**Spag17 (Sperm-associated antigen 17), Mus musculus**

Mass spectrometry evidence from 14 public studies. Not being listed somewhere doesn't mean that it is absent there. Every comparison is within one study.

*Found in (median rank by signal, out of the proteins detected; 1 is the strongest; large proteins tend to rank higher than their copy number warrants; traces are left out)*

sperm: rank 860 of 4600 (2 studies, 700 to 1000)
testis: rank 1400 of 4800 (6 studies, 380 to 2800)
cortical GFP-negative cells: rank 1500 of 3900 (2 studies, 500 to 2600)
round spermatids: rank 2000 of 6100 (2 studies, 1200 to 2800)
lung: rank 6400 of 9700 (1 study)

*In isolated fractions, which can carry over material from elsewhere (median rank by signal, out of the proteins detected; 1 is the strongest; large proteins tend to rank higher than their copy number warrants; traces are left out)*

pachytene/diplotene/diakinesis spermatocytes, chromatin: rank 590 of 2000 (1 study)

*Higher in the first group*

early pachytene vs zygotene spermatocytes — sorted male germ cells from mouse testis — 9.5× (n=3)
early diplotene vs late pachytene spermatocytes — sorted male germ cells from mouse testis — 1.6× (n=3)

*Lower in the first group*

round spermatids vs late diplotene spermatocytes — sorted male germ cells from mouse testis — 1.5× (n=3)
Mov10l1 conditional knockout vs littermate control — testes of adult mice — 3.8× (n=5)